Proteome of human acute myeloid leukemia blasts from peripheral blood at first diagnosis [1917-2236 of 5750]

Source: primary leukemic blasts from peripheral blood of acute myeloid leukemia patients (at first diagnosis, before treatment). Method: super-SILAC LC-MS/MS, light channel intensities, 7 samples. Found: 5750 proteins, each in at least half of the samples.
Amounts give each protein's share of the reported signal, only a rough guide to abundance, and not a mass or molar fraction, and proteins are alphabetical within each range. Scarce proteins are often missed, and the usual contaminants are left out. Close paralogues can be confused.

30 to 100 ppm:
- AAAS (Aladin)
- ABCB7 (Iron-sulfur clusters transporter ABCB7, mitochondrial)
- ABHD11 (sn-1-specific diacylglycerol lipase ABHD11)
- ABHD16A (Phosphatidylserine lipase ABHD16A)
- ABI1 (Abl interactor 1)
- ADAM10 (Disintegrin and metalloproteinase domain-containing protein 10)
- ADD3 (Gamma-adducin)
- AGPAT5 (1-acyl-sn-glycerol-3-phosphate acyltransferase epsilon)
- AHCTF1 (Protein ELYS)
- ALDH3A2 (Aldehyde dehydrogenase family 3 member A2)
- ALOX5AP (Arachidonate 5-lipoxygenase-activating protein)
- ANAPC2 (Anaphase-promoting complex subunit 2)
- ANO6 (Anoctamin-6)
- APOB (Apolipoprotein B-100)
- APPL1 (DCC-interacting protein 13-alpha)
- ARAP1 (Arf-GAP with Rho-GAP domain, ANK repeat and PH domain-containing protein 1)
- ARHGAP17 (Rho GTPase-activating protein 17)
- ARID1B (AT-rich interactive domain-containing protein 1B)
- ARL8A (ADP-ribosylation factor-like protein 8A)
- ARMC10 (Armadillo repeat-containing protein 10)
- ARPC5L (Actin-related protein 2/3 complex subunit 5-like protein)
- ASH2L (Set1/Ash2 histone methyltransferase complex subunit ASH2)
- ATE1 (Arginyl-tRNA--protein transferase 1)
- ATP1B3 (Sodium/potassium-transporting ATPase subunit beta-3)
- ATP5MJ (ATP synthase F(0) complex subunit j, mitochondrial)
- ATP6V1C1 (V-type proton ATPase subunit C 1)
- ATXN2L (Ataxin-2-like protein)
- BABAM2 (BRISC and BRCA1-A complex member 2)
- BAG6 (Large proline-rich protein BAG6)
- BASP1 (Brain acid soluble protein 1)
- BCAT2 (Branched-chain-amino-acid aminotransferase, mitochondrial)
- BMS1 (Ribosome biogenesis protein BMS1 homolog)
- BOLA2 (BolA-like protein 2)
- BPI (Bactericidal permeability-increasing protein)
- BRI3BP (BRI3-binding protein)
- BYSL (Bystin)
- CALU (Calumenin)
- CAMK2G (Calcium/calmodulin-dependent protein kinase type II subunit gamma)
- CARS1 (Cysteine--tRNA ligase, cytoplasmic)
- CD180 (CD180 antigen)
- CDC40 (Pre-mRNA-processing factor 17)
- CDK12 (Cyclin-dependent kinase 12)
- CDS2 (Phosphatidate cytidylyltransferase 2)
- CEBPZ (CCAAT/enhancer-binding protein zeta)
- CEP164 (Centrosomal protein of 164 kDa)
- CHAMP1 (Chromosome alignment-maintaining phosphoprotein 1)
- CHMP4B (Charged multivesicular body protein 4b)
- CHMP5 (Charged multivesicular body protein 5)
- CISD1 (CDGSH iron-sulfur domain-containing protein 1)
- CLPB (Mitochondrial disaggregase)
- CLPX (ATP-dependent clpX-like chaperone, mitochondrial)
- CLTB (Clathrin light chain B)
- CLU (Clusterin)
- COASY (Bifunctional coenzyme A synthase)
- COL1A1 (Collagen alpha-1(I) chain)
- COMMD8 (COMM domain-containing protein 8)
- COPS8 (COP9 signalosome complex subunit 8)
- CSTF2 (Cleavage stimulation factor subunit 2)
- CTBS (Di-N-acetylchitobiase)
- CTDP1 (RNA polymerase II subunit A C-terminal domain phosphatase)
- CTR9 (RNA polymerase-associated protein CTR9 homolog)
- CWC15 (Spliceosome-associated protein CWC15 homolog)
- CZIB (CXXC motif containing zinc binding protein)
- DAP3 (Small ribosomal subunit protein mS29)
- DDX54 (ATP-dependent RNA helicase DDX54)
- DENR (Density-regulated protein)
- DFFA (DNA fragmentation factor subunit alpha)
- DHODH (Dihydroorotate dehydrogenase (quinone), mitochondrial)
- DHRS4/DHRS4L2 (Dehydrogenase/reductase SDR family member 4)
- DHTKD1 (2-oxoadipate dehydrogenase complex component E1)
- DHX16 (Pre-mRNA-splicing factor ATP-dependent RNA helicase DHX16)
- DHX30 (ATP-dependent RNA helicase DHX30)
- DHX38 (Pre-mRNA-splicing factor ATP-dependent RNA helicase PRP16)
- DNAJA3 (DnaJ homolog subfamily A member 3, mitochondrial)
- DNAJC10 (DnaJ homolog subfamily C member 10)
- DNAJC7 (DnaJ homolog subfamily C member 7)
- DNTTIP2 (Deoxynucleotidyltransferase terminal-interacting protein 2)
- DRAP1 (Dr1-associated corepressor)
- DYNLRB1/DYNLRB2 (Dynein light chain roadblock-type 1)
- EBNA1BP2 (Probable rRNA-processing protein EBP2)
- ECI2 (Enoyl-CoA delta isomerase 2)
- EIF2A (Eukaryotic translation initiation factor 2A)
- EIF2B4 (Translation initiation factor eIF2B subunit delta)
- ELOVL1 (Very long chain fatty acid elongase 1)
- EMD (Emerin)
- EMG1 (Ribosomal RNA small subunit methyltransferase NEP1)
- EPHX1 (Epoxide hydrolase 1)
- EXOSC2 (Exosome complex component RRP4)
- EXOSC3 (Exosome complex component RRP40)
- EXOSC7 (Exosome complex component RRP42)
- EXOSC8 (Exosome complex component RRP43)
- EXOSC9 (Exosome complex component RRP45)
- F11R (Junctional adhesion molecule A)
- FAM136A (Protein FAM136A)
- FES (Tyrosine-protein kinase Fes/Fps)
- FHL1 (Four and a half LIM domains protein 1)
- FKBP2 (Peptidyl-prolyl cis-trans isomerase FKBP2)
- FLI1 (Friend leukemia integration 1 transcription factor)
- GABPA (GA-binding protein alpha chain)
- GALNT2 (Polypeptide N-acetylgalactosaminyltransferase 2)
- GBP2 (Guanylate-binding protein 2)
- GFUS (GDP-L-fucose synthase)
- GGCT (Gamma-glutamylcyclotransferase)
- GIT2 (ARF GTPase-activating protein GIT2)
- GNA13 (Guanine nucleotide-binding protein subunit alpha-13)
- GNAS (Guanine nucleotide-binding protein G(s) subunit alpha isoforms XLas)
- GOLGB1 (Golgin subfamily B member 1)
- GRSF1 (G-rich sequence factor 1)
- GRWD1 (Glutamate-rich WD repeat-containing protein 1)
- GSTM3 (Glutathione S-transferase Mu 3)
- GTF2B (Transcription initiation factor IIB)
- GYG1 (Glycogenin-1)
- GYS1 (Glycogen [starch] synthase, muscle)
- H6PD (GDH/6PGL endoplasmic bifunctional protein)
- HIGD2A (HIG1 domain family member 2A, mitochondrial)
- HMGB3 (High mobility group protein B3)
- HOOK3 (Protein Hook homolog 3)
- HPCAL1/HPCA (Hippocalcin-like protein 1)
- IDUA (Alpha-L-iduronidase)
- IGFBP2 (Insulin-like growth factor-binding protein 2)
- ILKAP (Integrin-linked kinase-associated serine/threonine phosphatase 2C)
- INF2 (Inverted formin-2)
- INTS13 (Integrator complex subunit 13)
- ISOC1 (Isochorismatase domain-containing protein 1)
- ITGA4 (Integrin alpha-4)
- ITGA5 (Integrin alpha-5)
- ITPA (Inosine triphosphate pyrophosphatase)
- IWS1 (Protein IWS1 homolog)
- KRR1 (KRR1 small subunit processome component homolog)
- LAMTOR3 (Ragulator complex protein LAMTOR3)
- LAMTOR4 (Ragulator complex protein LAMTOR4)
- LIPA (Lysosomal acid lipase/cholesteryl ester hydrolase)
- LRSAM1 (E3 ubiquitin-protein ligase LRSAM1)
- LSM6 (U6 snRNA-associated Sm-like protein LSm6)
- MACROD1 (ADP-ribose glycohydrolase MACROD1)
- MACROH2A2 (Core histone macro-H2A.2)
- MAGT1 (Dolichyl-diphosphooligosaccharide--protein glycosyltransferase subunit MAGT1)
- METAP1 (Methionine aminopeptidase 1)
- METAP2 (Methionine aminopeptidase 2)
- METTL3 (N(6)-adenosine-methyltransferase catalytic subunit METTL3)
- MGST3 (Glutathione S-transferase 3, mitochondrial)
- MKI67 (Proliferation marker protein Ki-67)
- MMS19 (MMS19 nucleotide excision repair protein homolog)
- MOB2 (MOB kinase activator 2)
- MPHOSPH10 (U3 small nucleolar ribonucleoprotein protein MPP10)
- MPI (Mannose-6-phosphate isomerase)
- MRPL38 (Large ribosomal subunit protein mL38)
- MRPL39 (Large ribosomal subunit protein mL39)
- MRPL4 (Large ribosomal subunit protein uL4m)
- MRPL49 (Large ribosomal subunit protein mL49)
- MRPL9 (Large ribosomal subunit protein bL9m)
- MRPS17 (Small ribosomal subunit protein uS17m)
- MRPS34 (Small ribosomal subunit protein mS34)
- MRPS9 (Small ribosomal subunit protein uS9m)
- MRTO4 (mRNA turnover protein 4 homolog)
- MTSS2 (Protein MTSS 2)
- MTX1 (Metaxin-1)
- MYO5C (Unconventional myosin-Vc)
- NAGA (Alpha-N-acetylgalactosaminidase)
- NCEH1 (Neutral cholesterol ester hydrolase 1)
- NCSTN (Nicastrin)
- NDRG1 (Protein NDRG1)
- NDUFA11 (NADH dehydrogenase [ubiquinone] 1 alpha subcomplex subunit 11)
- NDUFA2 (NADH dehydrogenase [ubiquinone] 1 alpha subcomplex subunit 2)
- NDUFA6 (NADH dehydrogenase [ubiquinone] 1 alpha subcomplex subunit 6)
- NDUFAB1 (Acyl carrier protein, mitochondrial)
- NDUFB11 (NADH dehydrogenase [ubiquinone] 1 beta subcomplex subunit 11, mitochondrial)
- NDUFB7 (NADH dehydrogenase [ubiquinone] 1 beta subcomplex subunit 7)
- NELFA (Negative elongation factor A)
- NELFCD (Negative elongation factor C/D)
- NFS1 (Cysteine desulfurase)
- NIT1 (Deaminated glutathione amidase)
- NLN (Neurolysin, mitochondrial)
- NLRX1 (NLR family member X1)
- NME3 (Nucleoside diphosphate kinase 3)
- NOC4L (Nucleolar complex protein 4 homolog)
- NPM3 (Nucleoplasmin-3)
- NRBP1 (Nuclear receptor-binding protein)
- NSDHL (Sterol-4-alpha-carboxylate 3-dehydrogenase, decarboxylating)
- NUDCD1 (NudC domain-containing protein 1)
- NUP58 (Nucleoporin p58/p45)
- NUP88 (Nuclear pore complex protein Nup88)
- PABPC4 (Polyadenylate-binding protein 4)
- PAFAH1B3 (Platelet-activating factor acetylhydrolase IB subunit alpha1)
- PAPOLA (Poly(A) polymerase alpha)
- PARVG (Gamma-parvin)
- PCYOX1L (Prenylcysteine oxidase 1-like)
- PDAP1 (28 kDa heat- and acid-stable phosphoprotein)
- PDCD5 (Programmed cell death protein 5)
- PDHX (Pyruvate dehydrogenase protein X component, mitochondrial)
- PDLIM5 (PDZ and LIM domain protein 5)
- PEX11B (Peroxisomal membrane protein 11B)
- PGAM5 (Serine/threonine-protein phosphatase PGAM5, mitochondrial)
- PHF6 (PHD finger protein 6)
- PIGU (GPI-anchor transamidase component PIGU)
- PITHD1 (PITH domain-containing protein 1)
- PLAA (Phospholipase A-2-activating protein)
- PLXNB2 (Plexin-B2)
- PNKP (Bifunctional polynucleotide phosphatase/kinase)
- POFUT1 (GDP-fucose protein O-fucosyltransferase 1)
- POGLUT1 (Protein O-glucosyltransferase 1)
- POLR1B (DNA-directed RNA polymerase I subunit RPA2)
- POLR1G (DNA-directed RNA polymerase I subunit RPA34)
- POLR2C (DNA-directed RNA polymerase II subunit RPB3)
- PPID (Peptidyl-prolyl cis-trans isomerase D)
- PPIE (Peptidyl-prolyl cis-trans isomerase E)
- PPIH (Peptidyl-prolyl cis-trans isomerase H)
- PPIL4 (Peptidyl-prolyl cis-trans isomerase-like 4)
- PPM1F (Protein phosphatase 1F)
- PPP1CC (Serine/threonine-protein phosphatase PP1-gamma catalytic subunit)
- PPP1R10 (Serine/threonine-protein phosphatase 1 regulatory subunit 10)
- PPP4C (Serine/threonine-protein phosphatase 4 catalytic subunit)
- PPP5C (Serine/threonine-protein phosphatase 5)
- PPP6R1 (Serine/threonine-protein phosphatase 6 regulatory subunit 1)
- PPWD1 (Peptidylprolyl isomerase domain and WD repeat-containing protein 1)
- PQBP1 (Polyglutamine-binding protein 1)
- PRF1 (Perforin-1)
- PRKRA (Interferon-inducible double-stranded RNA-dependent protein kinase activator A)
- PSMD10 (26S proteasome non-ATPase regulatory subunit 10)
- PTPRJ (Receptor-type tyrosine-protein phosphatase eta)
- PTRH2 (Peptidyl-tRNA hydrolase 2, mitochondrial)
- PURB (Transcriptional regulator protein Pur-beta)
- PYM1 (Partner of Y14 and mago)
- RAB37 (Ras-related protein Rab-37)
- RAB3GAP2 (Rab3 GTPase-activating protein non-catalytic subunit)
- RANBP3 (Ran-binding protein 3)
- RB1 (Retinoblastoma-associated protein)
- RBM12B (RNA-binding protein 12B)
- RBM3 (RNA-binding protein 3)
- REEP5 (Receptor expression-enhancing protein 5)
- RFC1 (Replication factor C subunit 1)
- RFC5 (Replication factor C subunit 5)
- RHOT1 (Mitochondrial Rho GTPase 1)
- RHOT2 (Mitochondrial Rho GTPase 2)
- RIF1 (Telomere-associated protein RIF1)
- RING1 (E3 ubiquitin-protein ligase RING1)
- RMDN1 (Regulator of microtubule dynamics protein 1)
- RNF20 (E3 ubiquitin-protein ligase BRE1A)
- RNMT (mRNA cap guanine-N(7) methyltransferase)
- RP2 (Protein XRP2)
- RPA3 (Replication protein A 14 kDa subunit)
- RPP30 (Ribonuclease P protein subunit p30)
- RPRD2 (Regulation of nuclear pre-mRNA domain-containing protein 2)
- RSF1 (Remodeling and spacing factor 1)
- RTCA (RNA 3'-terminal phosphate cyclase)
- RTF1 (RNA polymerase-associated protein RTF1 homolog)
- RUNX1 (Runt-related transcription factor 1)
- SASH3 (SAM and SH3 domain-containing protein 3)
- SCAF11 (Protein SCAF11)
- SCAMP1 (Secretory carrier-associated membrane protein 1)
- SEC23IP (SEC23-interacting protein)
- SEC61B (Protein transport protein Sec61 subunit beta)
- SEC62 (Translocation protein SEC62)
- SEL1L (Protein sel-1 homolog 1)
- SELENOH (Selenoprotein H)
- SERPINB8 (Serpin B8)
- SERPINH1 (Serpin H1)
- SKIC2 (Superkiller complex protein 2)
- SLC25A22 (Mitochondrial glutamate carrier 1)
- SLC25A40 (Mitochondrial glutathione transporter SLC25A40)
- SLC35A4 (SLC35A4 upstream open reading frame protein)
- SMAP (Small acidic protein)
- SMC4 (Structural maintenance of chromosomes protein 4)
- SMNDC1 (Survival of motor neuron-related-splicing factor 30)
- SMS (Spermine synthase)
- SNTB1 (Beta-1-syntrophin)
- SORL1 (Sortilin-related receptor)
- SPARC (SPARC)
- SPCS3 (Signal peptidase complex subunit 3)
- SPG21 (Maspardin)
- SREK1 (Splicing regulatory glutamine/lysine-rich protein 1)
- SRP19 (Signal recognition particle 19 kDa protein)
- STX8 (Syntaxin-8)
- STXBP3 (Syntaxin-binding protein 3)
- SULT1A4/SULT1A3 (Sulfotransferase 1A4)
- SUPV3L1 (ATP-dependent RNA helicase SUPV3L1, mitochondrial)
- TAOK3 (Serine/threonine-protein kinase TAO3)
- TCIRG1 (V-type proton ATPase 116 kDa subunit a 3)
- THOC3 (THO complex subunit 3)
- TIMM8A (Mitochondrial import inner membrane translocase subunit Tim8 A)
- TIMM9 (Mitochondrial import inner membrane translocase subunit Tim9)
- TLR2 (Toll-like receptor 2)
- TMED4 (Transmembrane emp24 domain-containing protein 4)
- TMED5 (Transmembrane emp24 domain-containing protein 5)
- TMEM214 (Transmembrane protein 214)
- TMEM33 (Transmembrane protein 33)
- TMLHE (Trimethyllysine dioxygenase, mitochondrial)
- TNFAIP8L2 (Tumor necrosis factor alpha-induced protein 8-like protein 2)
- TPM2 (Tropomyosin beta chain)
- TRIM24 (Transcription intermediary factor 1-alpha)
- TRMT112 (Multifunctional methyltransferase subunit TRM112-like protein)
- TRMT6 (tRNA (adenine(58)-N(1))-methyltransferase non-catalytic subunit TRM6)
- TSG101 (Tumor susceptibility gene 101 protein)
- TTN (Titin)
- TUBG1/TUBG2 (Tubulin gamma-1 chain)
- TXN2 (Thioredoxin, mitochondrial)
- UBXN4 (UBX domain-containing protein 4)
- UBXN7 (UBX domain-containing protein 7)
- UCHL3 (Ubiquitin carboxyl-terminal hydrolase isozyme L3)
- UQCR10 (Cytochrome b-c1 complex subunit 9)
- URB1 (Nucleolar pre-ribosomal-associated protein 1)
- UTP14A (U3 small nucleolar RNA-associated protein 14 homolog A)
- UTP15 (U3 small nucleolar RNA-associated protein 15 homolog)
- UTP18 (U3 small nucleolar RNA-associated protein 18 homolog)
- UTP20 (Small subunit processome component 20 homolog)
- VAV1 (Proto-oncogene vav)
- VKORC1 (Vitamin K epoxide reductase complex subunit 1)
- VNN1 (Pantetheinase)
- VPS16 (Vacuolar protein sorting-associated protein 16 homolog)
- VPS33A (Vacuolar protein sorting-associated protein 33A)
- VPS35L (VPS35 endosomal protein-sorting factor-like)
- WDFY1 (WD repeat and FYVE domain-containing protein 1)
- WDR43 (WD repeat-containing protein 43)
- WDR70 (WD repeat-containing protein 70)
- WDR77 (Methylosome protein WDR77)
- WTAP (Pre-mRNA-splicing regulator WTAP)
- YY1 (Transcriptional repressor protein YY1)
- ZC3H15 (Zinc finger CCCH domain-containing protein 15)
- ZC3H18 (Zinc finger CCCH domain-containing protein 18)
- ZW10 (Centromere/kinetochore protein zw10 homolog)